## Ttc38 Tetratricopeptide repeat protein 38 in Mus musculus

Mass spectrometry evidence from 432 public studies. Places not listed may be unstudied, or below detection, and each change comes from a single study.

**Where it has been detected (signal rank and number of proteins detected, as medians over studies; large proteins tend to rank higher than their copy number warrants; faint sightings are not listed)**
pancreas | #670 of 7000 (3 studies, 600 to 790)
alveolar type 2 cells | #550 of 3700 (1 study)
saliva | #480 of 2700 (1 study)
liver | #630 of 4500 (93 studies, middle half 470 to 760)
distal colon | #770 of 6000 (1 study)
large intestine | #870 of 7300 (1 study)
Hepa 1-6 cells | #920 of 7800 (1 study)
proximal colon | #860 of 5900 (1 study)
spinal cord macrophages | #1000 of 8400 (1 study)
stomach | #1000 of 7700 (3 studies, 760 to 1600)
submandibular gland | #780 of 3900 (1 study)
cecum | #860 of 4200 (1 study)
gonadal adipose tissue | #1100 of 6400 (1 study)
heart left ventricle | #920 of 4600 (4 studies, 630 to 2900)
brown adipose tissue | #910 of 4500 (10 studies, middle half 700 to 960)
sublingual gland | #840 of 3900 (1 study)
cardiomyocytes | #880 of 3900 (2 studies, 630 to 1100)
subcutaneous adipose tissue | #1100 of 6200 (2 studies, 1000 to 1200)
visceral adipose tissue | #1100 of 6300 (2 studies, 1100 to 1200)
kidney | #1000 of 5100 (26 studies, middle half 820 to 1400)
peritoneal mast cells | #1000 of 4700 (1 study)
kidney tubules | #1200 of 6100 (2 studies, 1100 to 1300)
prostate | #830 of 3100 (2 studies, 790 to 870)
glomeruli | #1500 of 9700 (1 study)
right ventricle | #1100 of 4800 (4 studies, 880 to 1200)
hepatocytes | #980 of 3900 (5 studies, 410 to 2400)
left ventricle | #1100 of 4700 (6 studies, 580 to 1300)
dorsal root ganglion | #1500 of 8800 (2 studies, 1000 to 2000)
primary hepatocytes | #1100 of 4900 (2 studies, 700 to 1600)
heart infarct border zone | #870 of 2900 (1 study)
small intestine | #1300 of 6000 (2 studies, 1100 to 1400)
naive CD4+ T cells | #970 of 3500 (4 studies, 690 to 1100)
sperm | #1100 of 4600 (2 studies, 1000 to 1200)
heart | #1100 of 4200 (25 studies, middle half 960 to 1300)
type II pneumocytes | #690 of 1600 (1 study)
colon (Mus musculus with Citrobacter rodentium) | #1200 of 4700 (1 study)
MII oocytes | #1200 of 5200 (3 studies, 1200 to 2700)
thymus | #1500 of 7800 (3 studies, 1500 to 1800)
kidney cortex | #730 of 1700 (1 study)
subcutaneous white adipose tissue | #1400 of 6100 (3 studies, 1300 to 2000)
lung | #1400 of 6000 (16 studies, middle half 1100 to 1800)
nucleus pulposus | #1200 of 4300 (1 study)
circle of Willis | #1200 of 4000 (1 study)
intestinal epithelial cells | #1600 of 7300 (1 study)
spleen T cells | #1100 of 3300 (1 study)
mini-oocytes | #1500 of 6000 (1 study)
spleen B cells | #1500 of 5900 (2 studies, 1400 to 1600)
marginal zone B cells | #1400 of 4900 (1 study)
splenic marginal zone B cells | #1400 of 4900 (1 study)
colon | #1100 of 3300 (12 studies, middle half 900 to 1200)
peritoneal macrophages | #1600 of 6800 (1 study)
CD4+ T cells | #1600 of 6600 (8 studies, middle half 1100 to 2700)
diaphragm | #1600 of 6100 (1 study)
peripheral nerve | #1100 of 2900 (1 study)
ileum | #1300 of 3800 (2 studies, 1000 to 1500)
Paneth cells (Mus musculus with Salmonella enterica) | #1400 of 4600 (1 study)
right atrium | #1600 of 5500 (2 studies, 1300 to 1900)
hematopoietic stem cells | #1500 of 5100 (2 studies, 990 to 2100)
cortical GFP-negative cells | #1500 of 4700 (1 study)
adipose tissue | #1800 of 6500 (1 study)
B cells | #1800 of 6800 (2 studies, 1200 to 2400)
Paneth cells | #1500 of 4600 (1 study)
activated B cells | #2000 of 7800 (2 studies, 1200 to 2700)
colon absorptive progenitor cells | #910 of 1600 (1 study)
peritoneal exudate cells | #1600 of 4700 (1 study)
2-cell embryo | #1100 of 2200 (1 study)
colon enterocytes | #880 of 1500 (1 study)
colon epithelial cells | #1900 of 6800 (3 studies, 1300 to 2200)
paw skin | #1900 of 6900 (2 studies, 1800 to 2000)
podocytes | #2000 of 7400 (1 study)
left atrium | #1700 of 5300 (2 studies, 1300 to 2000)
cerebrospinal fluid | #1100 of 2400 (2 studies, 890 to 1300)
epididymal white adipose tissue | #1600 of 4800 (5 studies, 1100 to 2300)
full-grown oocytes | #1400 of 3800 (2 studies, 1300 to 1500)
naive CD8+ T cells | #1600 of 4700 (2 studies, 1200 to 2000)
splenic red pulp macrophages | #1900 of 6400 (1 study)
ovary | #2000 of 6900 (2 studies, 1500 to 2400)
preMegE bone marrow progenitors | #1500 of 4200 (1 study)
8-cell embryo | #1200 of 2400 (1 study)
tear fluid | #860 of 1300 (2 studies, 650 to 1100)
colonic mucus | #940 of 1500 (1 study)
soleus muscle | #1700 of 4900 (4 studies, 850 to 1800)
jejunum | #1800 of 5400 (3 studies, 860 to 2200)
intestine | #2000 of 6000 (4 studies, 510 to 3400)
late 1-cell embryo | #1800 of 5200 (2 studies, 1100 to 2600)
spleen | #2100 of 6600 (11 studies, middle half 1300 to 2400)
1-cell embryo | #1300 of 2500 (1 study)
muscle | #1500 of 3500 (2 studies, 790 to 2300)
microglia | #2000 of 6100 (8 studies, middle half 1800 to 2300)
cortical thymic epithelial cells | #1400 of 2900 (1 study)
astrocytes | #2200 of 6800 (2 studies, 1900 to 2500)
colon crypt stem cells | #1100 of 1600 (1 study)
glomerulus | #1700 of 4200 (3 studies, 1600 to 1800)
spermatogonia | #2300 of 7300 (1 study)
pancreatic islets | #2100 of 5900 (5 studies, 1300 to 3100)
late 2-cell embryo | #2000 of 5200 (2 studies, 1000 to 3000)
splenic CD4+ T cells | #1100 of 1700 (1 study)
lymph node T cells | #2300 of 7000 (1 study)
AML cells | #2100 of 5600 (1 study)
preCFU-E bone marrow progenitors | #1900 of 4400 (1 study)
cortex | #2300 of 6700 (1 study)
T cells | #2200 of 6100 (3 studies, 800 to 3500)
liver sinusoidal endothelial cells | #2300 of 6500 (1 study)
midbrain | #2100 of 5100 (1 study)
sciatic nerve | #2100 of 5500 (6 studies, 1200 to 2900)
reprogrammed hepatocytes | #1800 of 3800 (1 study)
AML12 cells | #2200 of 5800 (2 studies)
nucleus accumbens | #2200 of 5400 (1 study)
small intestine epithelium | #2000 of 4200 (2 studies, 1800 to 2100)
triceps brachii muscle | #1400 of 2000 (1 study)
oocytes | #1900 of 3600 (4 studies, 950 to 2800)
thoracic aorta | #2800 of 7900 (1 study)
iKras PDAC cells | #2200 of 5100 (1 study)
brain endothelial cells | #2200 of 4900 (4 studies, 1800 to 2400)
tendon | #1500 of 2300 (1 study)
forebrain | #2800 of 7600 (1 study)
gonadal white adipocytes | #2800 of 7600 (1 study)
blood plasma | #1600 of 2400 (1 study)
CD8+ T cells | #2600 of 6700 (6 studies, 1000 to 4100)
skin fibroblasts | #2400 of 5400 (1 study)
activated CD4+ T cells | #2200 of 4600 (2 studies, 2000 to 2500)
lung fibroblasts | #2800 of 7100 (1 study)
skin | #2500 of 5400 (2 studies, 1700 to 3300)
aorta | #2300 of 4600 (2 studies, 1900 to 2700)
liver endothelial cells | #2200 of 4100 (1 study)
γδT17 cells | #2700 of 6100 (1 study)
bone marrow | #3000 of 7600 (2 studies, 2600 to 3500)
morula | #2000 of 3300 (1 study)
cerebral cortex | #2900 of 6700 (4 studies, 2400 to 4600)
4-cell embryo | #2200 of 3600 (2 studies, 1200 to 3100)
skeletal muscle | #2200 of 3800 (7 studies, 990 to 3700)
spermatocytes | #3100 of 7000 (1 study)
cortical astrocytes | #3000 of 6500 (1 study)
activated splenocytes | #2600 of 5000 (1 study)
gastrocnemius muscle | #2600 of 4700 (2 studies, 2300 to 2900)
natural killer cells | #2600 of 4600 (2 studies, 2100 to 3000)
colon epithelium (Mus musculus with Citrobacter rodentium) | #3000 of 6300 (1 study)
macrophages | #2900 of 5500 (2 studies, 2100 to 3600)
lung neutrophils | #2500 of 4200 (1 study)
testis | #3400 of 7200 (5 studies, 1800 to 3500)
bone marrow neutrophils | #2600 of 4200 (1 study)
N9 microglia | #3200 of 6300 (1 study)
mammary xenograft tumor (Homo sapiens with Mus musculus) | #3600 of 8100 (1 study)
Th2 cells | #3400 of 7200 (2 studies, 3300 to 3500)
fetal liver HSPCs | #2500 of 3800 (1 study)
round spermatids | #3200 of 6100 (2 studies, 2700 to 3700)
hippocampus | #3100 of 5800 (12 studies, middle half 2700 to 4100)
kidney glomerulus | #3900 of 8800 (1 study)
intestinal crypts | #2700 of 4100 (1 study)
bone marrow monocytes | #2700 of 4100 (1 study)
bone marrow pro/pre-B cells | #2700 of 4200 (1 study)
mIMCD3 cells | #3100 of 5500 (1 study)
olfactory bulb | #3000 of 4800 (2 studies, 1500 to 4500)
immortalized macrophages | #3100 of 4900 (1 study)
bone marrow inflammatory monocytes | #3600 of 6700 (1 study)
blood progenitor cells | #4000 of 8300 (1 study)
gastric epithelial cells | #2900 of 4400 (1 study)
primary neurons | #4200 of 9200 (1 study)
brain | #3400 of 6000 (18 studies, middle half 2700 to 4000)
cancer-associated fibroblasts | #3400 of 5500 (1 study)
thalamus | #4200 of 8800 (1 study)
lung tumor | #3400 of 5500 (1 study)
immortalized bone marrow-derived macrophages | #3600 of 6300 (1 study)
preosteoclasts | #3500 of 5600 (1 study)
MH22a cells | #3700 of 6300 (1 study)
bone marrow-derived macrophages | #3800 of 6300 (5 studies, 3400 to 4200)
CGR8 cells | #3800 of 6000 (1 study)
BV-2 cells | #4400 of 8100 (1 study)
prefrontal cortex | #3700 of 5600 (2 studies, 3100 to 4200)
BMA3.1A7 cells | #3700 of 5500 (1 study)
pericytes | #3500 of 5000 (1 study)
cerebellum | #4100 of 6900 (3 studies, 3700 to 4400)
pancreatic epithelial cells | #3600 of 5400 (1 study)
hepatoma cells | #4600 of 8600 (1 study)
hypothalamus | #4400 of 7100 (2 studies, 3900 to 4800)
embryo head | #4400 of 7400 (1 study)
striatum | #4600 of 7800 (3 studies, 2000 to 4800)
posterior presomitic mesoderm | #4500 of 7400 (1 study)
embryonic stem cells | #3900 of 5600 (1 study)
retina | #4500 of 7300 (3 studies, 3100 to 4800)
MutuDC cells | #4400 of 6400 (1 study)
NSC-34 cells | #4300 of 6300 (1 study)
forearm bone | #4400 of 6400 (1 study)
cytotoxic T cells | #4600 of 6800 (3 studies, 4200 to 4600)
IMG microglial cells | #5000 of 8100 (1 study)
anterior presomitic mesoderm | #4800 of 7500 (1 study)
cultured microglia | #4800 of 7000 (1 study)
embryonic fibroblasts | #5100 of 7700 (3 studies, 1300 to 5700)
somites | #5100 of 7500 (1 study)
fibroblasts | #5400 of 7900 (1 study)

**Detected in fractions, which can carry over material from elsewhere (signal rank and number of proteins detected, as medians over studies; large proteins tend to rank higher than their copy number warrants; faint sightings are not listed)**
liver, cytoplasm | #340 of 6600 (1 study)
liver, extracellular vesicles | #170 of 1400 (1 study)
gonadal white adipocytes, culture medium | #390 of 6900 (1 study)
small intestine, extracellular vesicles | #240 of 900 (1 study)
liver, post-nuclear supernatant | #600 of 3800 (1 study)
liver, membranes | #780 of 3500 (1 study)
primary hepatocytes, culture medium | #720 of 2900 (1 study)
lung, extracellular vesicles | #850 of 3600 (1 study)
bone marrow, cytoplasm | #1600 of 7300 (1 study)
hippocampus, cytosol | #1800 of 7800 (1 study)
liver, nuclear extract | #1800 of 6500 (1 study)
cerebral cortex, cytosol | #2200 of 8200 (1 study)

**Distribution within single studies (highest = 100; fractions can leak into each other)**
liver 100, kidney 55, brain 24
spleen 100, thymus 75, kidney 57, lung 22
late 1-cell embryo 100, MII oocytes 96, late 2-cell embryo 80, 4-cell embryo 71, down to blastocyst 20
microglia 100, BV-2 cells 19, cultured microglia 10
liver 100, kidney 49, brain 19
heart 100, liver 62, large intestine 59, kidney 57, down to brain 13
dorsal root ganglion 100, paw skin 92, sciatic nerve 57, dorsal spinal cord 40

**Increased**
voluntary wheel running vs sedentary, male mice at ZT4, in biceps femoris muscle of young mice: 1.5× (n=3)
4 weeks vs 1 week of age, in brain of C57BL/6J mice: 2× (n=9)
CYLD-deficient vs wild-type, day 3 of reprogramming, in mouse embryonic fibroblasts and early iPSC colonies during reprogramming with Yamanaka factors: 1.8× (n=3)
50 nM rapamycin (40 h) vs DMSO in Ctu1 knockout cells, in mouse EPP2 pancreatic cancer cells with doxycycline-induced Cas9: 1.7× (n=5)
50 nM rapamycin (40 h) vs DMSO in Elp3 knockout cells, in mouse EPP2 pancreatic cancer cells with doxycycline-induced Cas9: 1.5× (n=5)
differentiated enterocyte-like state (Wnt inhibition with IWP-2) vs crypt-like state (Wnt stimulation with CHIR99021), in mini-gut organoids grown from mouse Lgr5+ intestinal stem cells in Matrigel: 4.3× (n=3)
differentiated (Wnt inhibition, IWP-2) vs crypt-like (Wnt stimulation, CHIR99021), in mini-gut organoids grown in Matrigel from mouse Lgr5+ intestinal stem cells: 4.2× (n=3)
4 weeks vs 1 week of age, in kidney of C57BL/6J mice: 2× (n=10)
p62 T352A knock-in vs p62 wild type, both with hepatocyte Atg7 knockout, in cytoplasmic fraction of livers from 3-month-old C57BL/6 mice: 1.6×
long-acting glucagon analogue vs vehicle, chow diet, in liver of mice: 1.7× (n=4)
32 °C vs 37 °C, both in 350 mOsm/l medium, in quiescent primary lung fibroblasts from mice, grown to confluence in culture: 1.4× (n=2)
Neisseria OMVs (50 µg/mL, 24 h) vs PBS, in mouse macrophages in culture: 1.6× (n=3)
postnatal day 21 vs day 15, in oocytes isolated from mouse ovaries: 2.4× (n=6)
old vs young, in back skin of mice: 1.4× (n=4)
4 weeks vs 1 week of age, in spleen of C57BL/6J mice: 1.9× (n=10)

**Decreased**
LPS + IL-4 stimulation vs naive, in primary B cells from mouse lymph nodes, activated in culture: 5.6× (n=3)
activated vs naive, in primary B cells from mouse lymph nodes: 7.2× (n=3)
LPS and IL-4 (24 h) vs naive, in CD19+ B cells sorted from lymph nodes of adult C57BL/6 mice: 3.4× (n=3)
anti-CD40 (40 h) vs naive, in B cells purified from lymph nodes of adult C57BL/6 mice: 3.1× (n=3)
anti-CD40 + IL-4 (40 h) vs naive, in B cells purified from lymph nodes of adult C57BL/6 mice: 5.7× (n=3)
anti-IgM (40 h) vs naive, in B cells purified from lymph nodes of adult C57BL/6 mice: 6.6× (n=3)
anti-IgM + anti-CD40 (40 h) vs naive, in B cells purified from lymph nodes of adult C57BL/6 mice: 8.7× (n=3); this study has 2 more such comparisons
high-fat diet vs normal chow diet, in interscapular brown adipose tissue of mice: 1.3× (n=4)
LAMP2A knockout vs wild type, both at room temperature, in interscapular brown adipose tissue of mice: 3.6× (n=4)
24 h anti-CD3/CD28 activation vs resting, wild type, in naive CD4 T cells sorted from lymph nodes of mice: 6.7× (n=3)
CD3/CD28 activation for 24 h vs non-stimulated, empty vector, in primary CD4+ T cells from mice transduced with an empty vector: 2.7× (n=4)
CD3/CD28 activation for 48 h vs non-stimulated, empty vector, in primary CD4+ T cells from mice transduced with an empty vector: 3.7× (n=4)
CD3/CD28 stimulation for 48 h vs not stimulated, Foxk1 knockout, in CD8+ T cells from wild-type mice: 6.8× (n=4)
wild-type C. rodentium-attached cells (6 dpi) vs uninfected, in EpCAM+ colonic epithelial cells sorted from distal colon of C57BL/6 mice: 3.2× (n=3)
CRM12 C. rodentium-attached cells (6 dpi) vs uninfected, in EpCAM+ colonic epithelial cells sorted from distal colon of C57BL/6 mice: 2.7× (n=3)
day 3 vs day 0 of reprogramming, wild-type, in mouse embryonic fibroblasts and early iPSC colonies during reprogramming with Yamanaka factors: 3× (n=3)
day 3 vs day 0 of reprogramming, CYLD-deficient, in mouse embryonic fibroblasts and early iPSC colonies during reprogramming with Yamanaka factors: 1.9× (n=3)
48 h of epiblast-like cell induction vs untreated, in mouse embryonic stem cells (E14TG2a) differentiated towards epiblast-like cells: 2.9× (n=4)
cardiac-specific Cox10 knockout vs wild type, in heart of young mice: 1.4× (n=5)
Rbm20 R636Q knock-in vs wild type, in NP-40 soluble fraction of left ventricles of 14-17 week old mice: 1.3× (n=6)
LPS (24 h) vs untreated, in wild type cells, in immortalized adult-derived mouse microglial (IMG) cells: 2× (n=3)
LPS (24 h) vs untreated, in Kdm5b knockout cells, in immortalized adult-derived mouse microglial (IMG) cells: 1.9× (n=3)
wild-type Citrobacter rodentium infection vs uninfected, in intestinal epithelial cells isolated from the colon of mice: 2.5× (n=2)
unilateral ureteral obstruction vs sham operation, in kidney of adult mice: 4.8× (n=5)
CCl4 vs olive oil control, in liver of male C57BL/6 mice: 1.3× (n=3)
hepatocyte-specific Atg7 knockout vs control, in cytoplasmic fraction of livers from 3-month-old C57BL/6 mice: 1.7×
24 h activation with anti-CD3/CD28 vs resting, young mice, in naive CD4+ T cells purified from spleens of mice: 16× (n=3)
postnatal day 15 vs day 10, in oocytes isolated from mouse ovaries: 1.9× (n=6)
Pkp2 conditional knockout vs control, in right ventricle of mice: 1.5× (n=5)
zygotene vs leptotene spermatocytes, in sorted male germ cells from mouse testis: 1.6× (n=3)
activated (CD11a-positive) vs control (CD11a-negative) CD4+ T cells, in wild-type mice, in flow-sorted splenic CD4+ T cells from Plasmodium chabaudi-infected mice at day 6 of infection: 2.9× (n=3)
activated (CD11a-positive) vs control (CD11a-negative) CD4+ T cells, in P2rx7 knockout mice, in flow-sorted splenic CD4+ T cells from Plasmodium chabaudi-infected mice at day 6 of infection: 2.9× (n=3)
high-fat diet vs control diet, in visceral white adipose tissue of adult male C57BL/6 mice: 1.6× (n=6)

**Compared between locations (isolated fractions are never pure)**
isolated brain endothelial cells vs full brain tissue, in Mus musculus: 3.5× higher (n=4)
dorsal spinal cord vs dorsal root ganglia, in Mus musculus: 2.3× lower (n=6)
kidney vs brain, in Mus musculus: 2.3× higher (n=2)
kidney vs brain, in Mus musculus: 2.5× higher (n=2)
kidney vs liver, ZT4, in Mus musculus nuclear extract: 1.7× lower (n=3)
kidney vs liver, ZT7, in Mus musculus nuclear extract: 1.5× lower (n=3)
kidney vs liver, ZT10, in Mus musculus nuclear extract: 2.2× lower (n=3)
liver vs brain, in Mus musculus: 4.2× higher (n=2)
liver vs brain, in Mus musculus: 5.1× higher (n=2)
lung vs kidney, in Mus musculus: 2.6× lower (n=3)
lung vs liver, in Mus musculus membranes: quantified only in Liver untreated (n=3)
lung vs liver, ZT10, in Mus musculus nuclear extract: 4.3× lower (n=3)
sorted mast cells vs total peritoneal exudate cells, in Mus musculus: 1.7× higher (n=6)
preCFU-E vs preMegE, both wild type, in Mus musculus: 1.5× lower (n=3)